# Metabolites identified in a rabbit ear cross section (Oryctolagus cuniculus)

A cross section of rabbit ear was analysed by untargeted liquid chromatography–tandem mass spectrometry as part of a global food metabolomics survey. Compounds were named by matching fragment spectra to reference libraries. The ear is mostly skin and cartilage, so skin-derived metabolites are expected.

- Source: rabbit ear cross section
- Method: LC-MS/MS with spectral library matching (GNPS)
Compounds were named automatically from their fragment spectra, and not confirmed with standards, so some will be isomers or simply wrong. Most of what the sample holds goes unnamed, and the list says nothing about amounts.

- Kynurenine
- N6-Succinyladenosine
- Phenylalanine
- Riboflavin
- Tryptophan
- Tyrosine
- Urocanic acid

Urocanic acid is a histidine breakdown product that builds up in the outer layer of skin, which fits a sample made largely of skin. Kynurenine sits on the main tryptophan-degrading pathway, and tryptophan itself was also matched.